**Pseudomonas aeruginosa Probable transcarboxylase subunit (PA5435) [Q9HTD1]**

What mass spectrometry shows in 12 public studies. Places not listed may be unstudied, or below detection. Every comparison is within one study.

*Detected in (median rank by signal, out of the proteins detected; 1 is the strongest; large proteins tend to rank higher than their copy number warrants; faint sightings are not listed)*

• cultured cells  #330 of 2800 (10 studies, middle half 310 to 570)
• cultured cells (Pseudomonas aeruginosa with Pseudomonas phage WCHPA-P1)  #370 of 3400 (1 study)
• cultured cells (Pseudomonas aeruginosa with Pseudomonas phage phiKZ)  #480 of 3000 (2 studies, 340 to 630)
• intracellular in epithelial cells (Pseudomonas aeruginosa with Homo sapiens)  #890 of 4200 (1 study)

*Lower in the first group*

• hydrogen peroxide (2 h) vs untreated 2 h control, in Pseudomonas aeruginosa clinical isolate LESB58 grown in cation-adjusted Mueller-Hinton broth: 1.7x (n=4)